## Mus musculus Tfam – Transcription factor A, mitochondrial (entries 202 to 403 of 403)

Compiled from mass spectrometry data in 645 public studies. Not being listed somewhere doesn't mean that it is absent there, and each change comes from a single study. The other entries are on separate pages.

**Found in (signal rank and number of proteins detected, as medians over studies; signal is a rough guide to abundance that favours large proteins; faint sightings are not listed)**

- Ba/F3 cells  #2200 of 5700 (1 study)
- activated splenocytes  #2100 of 5000 (1 study)
- neural stem cells  #1900 of 4000 (3 studies, 820 to 2200)
- CLU177 cells  #1900 of 4100 (1 study)
- cultured microglia  #2500 of 7000 (1 study)
- cytotoxic T cells  #2400 of 6600 (5 studies, 2000 to 4000)
- subcutaneous white adipose tissue  #2300 of 6100 (3 studies, 2100 to 3500)
- nucleus accumbens  #1800 of 3600 (2 studies, 1000 to 2600)
- preMegE bone marrow progenitors  #2000 of 4200 (1 study)
- forebrain excitatory neurons  #2100 of 4700 (1 study)
- podocytes  #2300 of 5500 (2 studies, 1500 to 3000)
- peritoneal mast cells  #2100 of 4700 (1 study)
- natural killer cells  #2100 of 4600 (1 study)
- spinal cord  #1800 of 3400 (4 studies, 940 to 2300)
- renal proximal tubule cells  #1400 of 2000 (1 study)
- N9 microglia  #2500 of 6300 (1 study)
- spinal cord macrophages  #2900 of 8400 (1 study)
- MIN6 cells  #2900 of 8300 (1 study)
- hippocampal CA pyramidal cell layer  #2000 of 3800 (1 study)
- peritoneal macrophages  #2700 of 6800 (1 study)
- bone marrow neutrophils  #1900 of 3400 (1 study)
- dentate gyrus granule cell layer  #2000 of 3700 (1 study)
- epididymal white adipose tissue  #2500 of 5500 (4 studies, 1400 to 3500)
- lineage-negative bone marrow cells  #2100 of 4000 (1 study)
- sublingual gland  #2100 of 3900 (1 study)
- mast cells  #2700 of 6600 (1 study)
- granulosa cells  #1900 of 3200 (1 study)
- superior mesenteric artery  #1700 of 2400 (1 study)
- preosteoclasts  #2500 of 5600 (1 study)
- aorta  #2300 of 4400 (3 studies, 2000 to 3000)
- RAW264.7 cells (Mus musculus with Streptococcus suis)  #1800 of 2800 (1 study)
- forepaw  #2000 of 3500 (1 study)
- lung neutrophils  #2100 of 3800 (1 study)
- retinal progenitor cells  #2400 of 4700 (1 study)
- KPK cells  #2100 of 3700 (1 study)
- calvaria  #2400 of 4600 (1 study)
- preCFU-E bone marrow progenitors  #2400 of 4400 (1 study)
- KP-1 cells  #2200 of 3600 (1 study)
- submandibular gland  #2200 of 3900 (1 study)
- Hoxb8-derived neutrophils  #2300 of 3900 (1 study)
- bone marrow-derived dendritic cells  #1900 of 2900 (2 studies, 1700 to 2200)
- cortical astrocytes  #2900 of 6500 (1 study)
- sciatic nerve  #3000 of 6700 (4 studies, 2800 to 3500)
- Hoxb8-derived macrophages  #2400 of 4300 (1 study)
- spinal cord neural stem cells  #2700 of 5400 (1 study)
- T-cell blasts  #2400 of 4100 (1 study)
- embryonic cerebral cortex  #2700 of 5300 (1 study)
- paw skin  #3100 of 6900 (2 studies, 3100 to 3200)
- brainstem  #2200 of 3300 (1 study)
- tenocytes  #3000 of 6200 (1 study)
- NCU10K cells  #2400 of 3600 (1 study)
- cortical GFP-negative cells  #2700 of 4700 (1 study)
- cortical neurons (Mus musculus with West Nile virus)  #2900 of 4800 (1 study)
- E0771 cells  #3200 of 6000 (1 study)
- neuroblastoma tumor  #3800 of 8200 (2 studies, 3200 to 4400)
- dentate gyrus  #3100 of 4700 (1 study)
- primary neurons  #4300 of 9200 (1 study)
- immortalized macrophages  #3200 of 4900 (1 study)
- blood myeloid cells  #4000 of 6000 (1 study)
- mammary xenograft tumor (Homo sapiens with Mus musculus)  #5000 of 8100 (1 study)
- hippocampal graft (Homo sapiens with Mus musculus)  #5100 of 7600 (1 study)
- glomeruli  #5900 of 9700 (1 study)

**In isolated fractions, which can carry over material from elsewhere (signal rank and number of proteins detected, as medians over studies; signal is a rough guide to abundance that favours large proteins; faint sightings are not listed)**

- embryonic stem cells, mitotic chromosomes  #120 of 3100 (1 study)
- brown adipose tissue, mitochondria  #270 of 4300 (1 study)
- embryonic stem cells, acid-extracted histones  #160 of 1200 (1 study)
- hippocampus, autophagic vesicles  #240 of 1800 (1 study)
- inferior colliculus, synaptosome-enriched P2 fraction  #380 of 4700 (1 study)
- liver, pericentric heterochromatin  #270 of 2100 (1 study)
- brown adipocytes, mitochondria  #350 of 3200 (1 study)
- skeletal muscle, mitochondria  #220 of 1000 (1 study)
- primary hepatocytes, insoluble fraction  #360 of 2200 (1 study)
- pluripotent stem cells, chromatin  #610 of 5600 (1 study)
- brain, mitochondria  #460 of 3100 (1 study)
- kidney, mitochondria  #330 of 1600 (1 study)
- liver, mitochondria  #400 of 2100 (4 studies, 220 to 660)
- GT1-7 cells, light organelle pellet  #520 of 3500 (1 study)
- GT1-7 cells, mitochondria  #540 of 3400 (1 study)
- cerebral cortex, synaptic membranes  #310 of 1100 (1 study)
- heart, mitochondria  #360 of 1500 (6 studies, 100 to 830)
- forebrain excitatory neurons, nucleus  #450 of 2100 (1 study)
- heart left ventricle, soluble fraction  #610 of 3800 (1 study)
- embryonic stem cells, chromatin  #650 of 4200 (3 studies, 530 to 2400)
- skeletal muscle, soluble fraction  #630 of 3100 (1 study)
- cortical neuron neurites, neurites  #770 of 4500 (1 study)
- primary hepatocytes, culture medium  #630 of 2900 (1 study)
- embryonic stem cells, nucleus  #820 of 4900 (2 studies, 740 to 920)
- cerebral cortex, synaptic fraction  #490 of 1700 (1 study)
- cortical neuron soma, soma  #970 of 5800 (1 study)
- gastrocnemius muscle, soluble fraction  #910 of 4300 (1 study)
- liver, cytoplasm  #1100 of 6600 (1 study)
- brain, pericentric heterochromatin  #780 of 2800 (1 study)
- hippocampus, synaptosomes  #930 of 4000 (4 studies, 480 to 1500)
- cerebral cortex, synaptoneurosomes  #1400 of 8600 (1 study)
- liver, nucleus  #830 of 2800 (1 study)
- brain microvessels, microvascular fragments  #1600 of 9100 (1 study)
- prefrontal cortex, synaptic membranes  #910 of 3100 (1 study)
- heart, membranes  #1000 of 3800 (2 studies, 680 to 1400)
- kidney, nuclear extract  #1500 of 7200 (1 study)
- cerebral cortex, synaptosomes  #1600 of 8100 (1 study)
- liver, nuclear extract  #1600 of 6500 (1 study)
- striatum, synaptosomes  #2100 of 7800 (1 study)
- bone marrow, membranes  #2400 of 8500 (1 study)

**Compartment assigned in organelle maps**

- mitochondrion  cortical neurons, liver, E14TG2a cells

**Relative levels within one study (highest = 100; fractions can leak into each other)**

- heart mitochondria 100, liver mitochondria 70, kidney mitochondria 70, brown adipose tissue mitochondria 34
- left ventricle 100, right ventricle 72, right atrium 14, left atrium 14
- kidney 100, thymus 22, spleen 21, lung 20
- muscle-tendon junction 100, skeletal muscle 95, tendon 23
- kidney 100, liver 78, brain 58
- heart 100, kidney 53, brain 45, large intestine 42, down to subcutaneous white adipose tissue 25
- dorsal spinal cord 100, dorsal root ganglion 56, sciatic nerve 39, paw skin 33
- fractions of neural stem cells: nucleus 100, whole 45, cytosol 30
- fractions of 4T1 cells: motile vesicles 100, 2800 g pellet 62, blebbisomes 50, large extracellular vesicles 11, down to small extracellular vesicles 1

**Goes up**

- brain of C57BL/6J mice | 4 weeks vs 1 week of age | 1.5-fold (n=9)
- CD8 T cells from spleen of mice | Ant2 knockout vs wild type | quantified only in Ant2 knockout (n=5)
- mouse embryonic fibroblasts and early iPSC colonies during reprogramming with Yamanaka factors | CYLD-deficient vs wild-type, day 3 of reprogramming | 1.7-fold (n=3)
- mouse embryonic fibroblasts and early iPSC colonies during reprogramming with Yamanaka factors | CYLD-deficient vs wild-type, day 4 of reprogramming | 2.1-fold (n=3)
- gastrocnemius muscle of adult male mice | COX10 knockout vs wild type | 1.8-fold (n=3)
- heart of C57BL/6N mice | CAG-TFAM overexpression vs control | 8-fold (n=4)
- kidney of C57BL/6J mice | 4 weeks vs 1 week of age | 1.9-fold (n=10)
- cultured primary mouse mast cells | IgE and IL-4 vs untreated | 1.5-fold (n=4)
- sorted male germ cells from mouse testis | round spermatids vs late diplotene spermatocytes | 2-fold (n=3)
- skeletal muscle of C57BL/6N mice | CAG-TFAM overexpression vs control | 9-fold (n=4)
- spleen of C57BL/6J mice | 4 weeks vs 1 week of age | 1.5-fold (n=10)
- subcutaneous white adipose tissue of male C57BL/6J mice | cold (5 °C) vs thermoneutral (30 °C), 3 weeks | 1.8-fold (n=5)

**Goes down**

- primary B cells from mouse lymph nodes, activated in culture | LPS + IL-4 stimulation vs naive | 2.6-fold (n=3)
- primary B cells from mouse lymph nodes | activated vs naive | 1.9-fold (n=3)
- CD19+ B cells sorted from lymph nodes of adult C57BL/6 mice | LPS and IL-4 (24 h) vs naive | 2-fold (n=3)
- B cells purified from lymph nodes of adult C57BL/6 mice | anti-CD40 + IL-4 (40 h) vs naive | 2.2-fold (n=3)
- B cells purified from lymph nodes of adult C57BL/6 mice | anti-IgM (40 h) vs naive | 2.8-fold (n=3)
- B cells purified from lymph nodes of adult C57BL/6 mice | anti-IgM + anti-CD40 (40 h) vs naive | 3.4-fold (n=3)
- B cells purified from lymph nodes of adult C57BL/6 mice | anti-IgM + anti-CD40 + IL-4 (40 h) vs naive | 3.3-fold (n=3)
- B cells purified from lymph nodes of adult C57BL/6 mice | anti-IgM + IL-4 (40 h) vs naive | 3-fold (n=3)
- blastocysts from C57BL/6J female x PWK/PhJ male mice, cultured in vitro from 8-cell embryos vs full-grown oocytes of C57BL/6J female mice | blastocyst vs full-grown oocyte | 1.7-fold (n=2)
- primary CD4+ T cells from mice transduced with a Foxk1 vector vs primary CD4+ T cells from mice transduced with an empty vector | FOXK1 overexpression vs empty vector, both activated with CD3/CD28 for 48 h | 1.5-fold (n=4)
- CD8+ T cells from wild-type mice | CD3/CD28 stimulation for 48 h vs not stimulated, Foxk1 knockout | 2-fold (n=4)
- EpCAM+ colonic epithelial cells sorted from distal colon of C57BL/6 mice | wild-type C. rodentium-attached cells (6 dpi) vs uninfected | 1.6-fold (n=3)
- EpCAM+ colonic epithelial cells sorted from distal colon of C57BL/6 mice | CRM12 C. rodentium-attached cells (6 dpi) vs uninfected | 1.5-fold (n=3)
- in vitro activated cytotoxic T lymphocytes from mouse, maintained in IL-2 | Usp30 knockout vs wild type, IL-2 maintained | 2-fold (n=4)
- in vitro activated cytotoxic T lymphocytes from mouse, maintained in IL-2 | Usp30 knockout vs wild type, both restimulated with anti-CD3 for 4.5 h | 2.6-fold (n=4)
- in vitro activated cytotoxic T lymphocytes from mouse, maintained in IL-2 | Usp30 knockout vs wild type, both restimulated with anti-CD3 for 4.5 h plus cycloheximide | 2.5-fold (n=4)
- mouse embryonic fibroblasts | 1.5 mM IMT (48 h) vs untreated control | 1.7-fold (n=4)
- ultrapure mitochondria isolated from hearts of 11-week-old mice | Ssbp1 knockout vs control | 3.1-fold (n=5)
- ultrapure mitochondria isolated from hearts of 17-week-old mice | Ssbp1 knockout vs control | 3-fold (n=5)
- heart tissue of mice | heterozygous Chchd10 mutant knock-in vs wild type | 1.6-fold (n=4)
- Percoll-purified mitochondria from hearts of mice | Tfam knockout vs control | quantified only in Tfam control (n=2)
- Percoll-purified mitochondria from hearts of mice | Twnk knockout vs control | 4.7-fold (n=3)
- hearts of mice | Rbm20-R636Q homozygous (DCM) vs wild type, both given PBS | 1.4-fold (n=4)
- NP-40 soluble fraction of left ventricles of 14-17 week old mice | Rbm20 P635L knock-in vs wild type | 1.6-fold (n=6)
- NP-40 soluble fraction of left ventricles of 14-17 week old mice | Rbm20 R636Q knock-in vs wild type | 1.8-fold (n=6)
- immortalized bone-marrow-derived macrophages from mice | Pam3CSK4 priming then transfected Kdo2-lipid A vs untreated | 1.7-fold (n=3)
- immortalized bone-marrow-derived macrophages from mice | Pam3CSK4 priming then transfected lipid IVa vs untreated | 1.7-fold (n=3)
- kidney of adult mice | unilateral ureteral obstruction vs sham operation | 6.8-fold (n=5)
- whole lenses of postnatal day 1 C57BL/6J mice vs whole lenses of embryonic day 15.5 C57BL/6J mice | postnatal day 1 vs embryonic day 15.5, wild type | 1.4-fold (n=3)
- liver of 1-year-old mice | Fbxl4 knockout vs wild type | 1.8-fold (n=3)
- liver of mice | HPRT1 DsiRNA lipid nanoparticles vs no lipid nanoparticles, LDLR knockout | 1.6-fold (n=3)
- liver tissue of adult male C57BL/6N mice on a chow diet | IMT vs vehicle, both on a chow diet | 2.4-fold (n=3)
- liver tissue of adult male C57BL/6N mice on a high-fat diet | IMT vs vehicle, both on a high-fat diet | 2.4-fold (n=3)
- ultrapure mitochondria isolated from liver of adult male C57BL/6N mice on a chow diet | IMT vs vehicle, both on a chow diet | 2.6-fold (n=3)
- ultrapure mitochondria isolated from liver of adult male C57BL/6N mice on a high-fat diet | IMT vs vehicle, both on a high-fat diet | 2.8-fold (n=3)
- livers of adult female mice after 24 h fasting | hepatocyte Tsc1 knockout with RagA GTP vs wild type | 1.3-fold (n=4)
- cytoplasmic fraction of livers from 3-month-old C57BL/6 mice | hepatocyte-specific Atg7 knockout vs control | 1.7-fold
- cytoplasmic fraction of livers from 3-month-old C57BL/6 mice | hepatocyte Atg7 knockout with p62 S351A vs control | 2-fold
- lung tissue of mice | bleomycin vs saline, in Vcan heterozygous mice | 1.8-fold (n=3)
- CD11b-positive microglia isolated from cerebrum of mice | APP NL-G-F knock-in vs wild type, 12 months old | 1.6-fold (n=3)
- oocyte-like cells (mini-oocytes) induced in culture from mouse embryonic stem cells vs fully grown oocytes collected from ovaries of mice | 4F mini-oocytes (day 21) vs in vivo fully grown oocytes | 1.5-fold (n=3)
- naive CD4+ T cells purified from spleens of mice | 24 h activation with anti-CD3/CD28 vs resting, young mice | 2.1-fold (n=3)
- proximal colon of mice | treated vs untreated | 1.5-fold (n=8)
- right ventricle of mice | Pkp2 conditional knockout vs control | 1.6-fold (n=5)
- right ventricle of male C57BL/6J mice | old (20 months) vs young (3 months) | 1.5-fold (n=5)
- flow-sorted splenic CD4+ T cells from Plasmodium chabaudi-infected mice at day 6 of infection | activated (CD11a-positive) vs control (CD11a-negative) CD4+ T cells, in wild-type mice | 1.9-fold (n=3)
- flow-sorted splenic CD4+ T cells from Plasmodium chabaudi-infected mice at day 6 of infection | activated (CD11a-positive) vs control (CD11a-negative) CD4+ T cells, in P2rx7 knockout mice | 2-fold (n=3)
- superior mesenteric artery of 14-week-old mice | smooth muscle-specific LRP1 knockout vs wild type | 1.7-fold (n=4)
- testes of adult mice | Mov10l1 conditional knockout vs littermate control | 2.6-fold (n=5)
- testis of six-week-old male C57 mice | NHWD870 (4 mg/kg, 3 weeks) vs untreated | 1.3-fold (n=3)

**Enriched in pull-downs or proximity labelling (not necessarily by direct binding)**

- anti-FLAG pull-downs from crude mitochondria of colon of 13-week-old mice | Tfam-FLAG vs wild-type anti-FLAG pull-down, high-salt buffer | 61-fold (n=4)
- affinity pull-downs from cultured mouse cells | FUS pull-down vs control pull-down | 6.3-fold (n=4)
- anti-GFP pull-downs from nuclear extracts of mouse E14 embryonic stem cells | Mta2-GFP pull-down vs untagged control pull-down | quantified only in Mta2 bait (n=3, technical repeats)
- mitotic lysate pellet of metaphase-arrested mouse E14Tg2a embryonic stem cells | flow-sorted mitotic chromosomes vs mitotic lysate pellet | 14-fold (n=3)
- anti-FLAG pull-downs from crude mitochondria of heart of 13-week-old mice | Tfam-FLAG vs wild-type anti-FLAG pull-down, high-salt buffer | 26-fold (n=4)
- anti-FLAG pull-downs from crude mitochondria of liver of 13-week-old mice | Tfam-FLAG vs wild-type anti-FLAG pull-down, low-salt buffer | 56-fold (n=4)
- GST pull-downs from nuclear extracts of livers of adult male C57BL/6N mice | GST-Zfp697 pull-down vs GST alone | quantified only in GST-Zfp697 (n=3)
- streptavidin pull-downs with biotinylated RNA oligonucleotides from lysate of mouse NSC-34 cells | Biotin-pd7SK pull-down vs scrambled Biotin-scr control | 6.1-fold (n=3)
- antibody-guided proximity-labeling pull-downs from mouse RAW264.7 macrophage cells | SSBP1 antibody vs PABPC1 antibody | 5.7-fold (n=3)
- anti-VCAM1 and control IgG co-immunoprecipitations from hippocampal synaptosomes of mice | VCAM1 co-IP vs control IgG co-IP | 2.3-fold (n=4)
- anti-FLAG pull-downs from testis nuclear extracts of adult mice | Flag-EZH1 pull-down vs untagged control | quantified only in EZH1-Flag (n=3)

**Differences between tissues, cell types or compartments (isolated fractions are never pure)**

- extracellular vesicles from mouse 4T1 breast cancer cells | MoVes vs small EVs | 170-fold higher (n=3)
- extracellular vesicles from mouse 4T1 breast cancer cells | MoVes vs large EVs | 7.8-fold higher (n=3)
- Mus musculus | brain capillary fraction vs whole brain lysate | 2.4-fold higher (n=4)
- Mus musculus | isolated brain endothelial cells vs full brain tissue | 1.6-fold higher (n=4)
- Mus musculus | dorsal spinal cord vs dorsal root ganglia | 1.8-fold higher (n=6)
- Mus musculus mitochondria | heart vs brown adipose tissue | 2.8-fold higher (n=5)
- Mus musculus | kidney vs brain | 1.7-fold higher (n=2)
- heart tissue of mice | left atrium vs left ventricle | 7-fold lower (n=3)
- Mus musculus | liver vs brain | 1.3-fold higher (n=2)
- Mus musculus | lung vs kidney | 5.7-fold lower (n=3)
- Mus musculus nuclear extract | lung vs liver, ZT7 | 2.7-fold lower (n=3)
- mouse neural stem cells | nucleus vs whole cell input | 2-fold higher (n=4)
- mouse neural stem cells | nucleus vs cytosol | 3.1-fold higher (n=4)
- Mus musculus | sorted mast cells vs total peritoneal exudate cells | 1.8-fold lower (n=6)
- heart tissue of mice | right atrium vs right ventricle | 4.3-fold lower (n=3)
- soleus muscle of mice, dissected into parts | tendon vs central muscle | 3.9-fold lower (n=4)
- soleus muscle of mice, dissected into parts | tendon vs muscle-tendon junction | 3.9-fold lower (n=4)